Arabidopsis thaliana Calcium sensing receptor, chloroplastic (CAS)

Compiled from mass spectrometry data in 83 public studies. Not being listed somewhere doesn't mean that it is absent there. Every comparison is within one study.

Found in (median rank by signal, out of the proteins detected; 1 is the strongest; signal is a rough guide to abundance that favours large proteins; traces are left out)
seedling (Arabidopsis thaliana with Actinacidiphila bryophytorum) | #88 of 2400 (1 study)
seedling (Arabidopsis thaliana with Actinacidiphila cocklensis) | #99 of 2400 (1 study)
leaf | #130 of 2300 (16 studies, middle half 84 to 310)
shoot | #180 of 4100 (6 studies, 42 to 1700)
leaf epidermis | #240 of 3700 (1 study)
leaf epidermis (Arabidopsis thaliana with Fusarium graminearum) | #250 of 3600 (1 study)
seedling | #360 of 3800 (21 studies, middle half 160 to 910)
rosette | #340 of 2500 (5 studies, 56 to 1600)
cell suspension culture | #500 of 4800 (1 study)
dry seed | #430 of 2800 (1 study)
seed | #690 of 4400 (2 studies, 450 to 920)
root | #980 of 5700 (6 studies, 540 to 1400)
whole plant | #920 of 4600 (5 studies, 140 to 2300)
leaf trichomes | #540 of 940 (1 study)
cultured cells | #1300 of 3500 (3 studies, 550 to 1800)
phyllosphere (Methylobacterium extorquens with Arabidopsis thaliana) | #1400 of 2200 (1 study)
mature pollen | #2300 of 3700 (1 study)

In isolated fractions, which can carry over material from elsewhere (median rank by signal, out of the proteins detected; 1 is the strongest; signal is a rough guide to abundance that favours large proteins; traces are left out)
leaf, membranes | #18 of 1500 (1 study)
leaf, thylakoid BN-PAGE band 1 | #15 of 460 (1 study)
chloroplasts | #36 of 2000 (2 studies, 31 to 42)
leaf nuclei, nuclear extract | #39 of 1600 (1 study)
leaf, thylakoid BN-PAGE band 2 | #21 of 440 (1 study)
thylakoid, stroma lamellae | #24 of 410 (1 study)
shoot, thylakoids | #67 of 2600 (1 study)
leaf, thylakoid BN-PAGE band 3 | #26 of 380 (1 study)
leaf, thylakoid membranes | #46 of 1100 (3 studies, 44 to 54)
leaf, chloroplasts | #59 of 1400 (1 study)
thylakoid, grana | #28 of 240 (1 study)
leaf, cell wall | #130 of 2300 (1 study)
leaf, endogenous peptides | #49 of 180 (1 study)
cell suspension culture, soluble fraction | #620 of 6000 (1 study)
seed, polysomes | #610 of 5300 (1 study)
seed, monosomes | #700 of 6300 (1 study)
cultured cells, clathrin-coated vesicles | #760 of 3400 (1 study)

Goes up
24 h white light vs 0 h (etiolated), in whole seedlings of Arabidopsis thaliana Col-0 grown 3 days in the dark: 2.5× (n=3)
48 h white light vs 0 h (etiolated), in whole seedlings of Arabidopsis thaliana Col-0 grown 3 days in the dark: 4.7× (n=3)
72 h white light vs 0 h (etiolated), in whole seedlings of Arabidopsis thaliana Col-0 grown 3 days in the dark: 7× (n=3)
96 h white light vs 0 h (etiolated), in whole seedlings of Arabidopsis thaliana Col-0 grown 3 days in the dark: 8.4× (n=3)

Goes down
combined high light and chilling stress (72 h) vs control conditions, in Col-0, in rosette leaves of Arabidopsis thaliana Col-0 plants: 1.5× (n=3)
pNHP1 line vs wild type, in leaves of 28-day-old Arabidopsis thaliana plants: 1.8× (n=3)
pNHP2 line vs wild type, in leaves of 28-day-old Arabidopsis thaliana plants: 1.6× (n=3)
clpc1 mutant vs wild type, in seedlings of Arabidopsis thaliana Col-0: 1.7× (n=3)
gun1-101 clpc1 double mutant (20 days) vs wild type (11 days), in seedlings of Arabidopsis thaliana Col-0: 2.9× (n=3)
bpg2-2 mutant vs wild type, in 3-day-old Arabidopsis thaliana seedlings: 1.7× (n=3)
bpg2 mutant with heterozygous uS10c deletion vs wild type, in 3-day-old Arabidopsis thaliana seedlings: 6.2× (n=3)
150 mM NaCl for 2 days vs untreated, in Col-0, in seedlings of Arabidopsis thaliana Col-0: 2× (n=3)
chs5 mutant vs Col-0 wild type, both mock-inoculated, in axenic Arabidopsis thaliana seedlings grown in vitro for 24 days: 1.9× (n=3)

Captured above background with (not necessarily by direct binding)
TPLATE-GFP pull-down vs Col-0 control, in anti-GFP pull-downs from 4-day-old Arabidopsis thaliana seedlings: 22× (n=3)
TPLATE-SWM-GFP pull-down vs Col-0 control, in anti-GFP pull-downs from 4-day-old Arabidopsis thaliana seedlings: 10× (n=3)
ERC1-TurboID pull-down vs TurboID alone, in streptavidin pull-downs of biotinylated proteins from Arabidopsis thaliana seedlings expressing TurboID: 2.5× (n=3)
AtMC3-GFP pull-down vs wild-type (no GFP) pull-down, both well-watered, in anti-GFP pull-downs from 3-week-old Arabidopsis thaliana plants: 4.7× (n=4)
AtMC3-GFP pull-down vs wild-type (no GFP) pull-down, both after water withdrawal for 5 days, in anti-GFP pull-downs from 3-week-old Arabidopsis thaliana plants: 17× (n=4)

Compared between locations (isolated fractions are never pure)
purified trichomes vs trichome-depleted leaf, in Arabidopsis thaliana: 28× lower (n=4)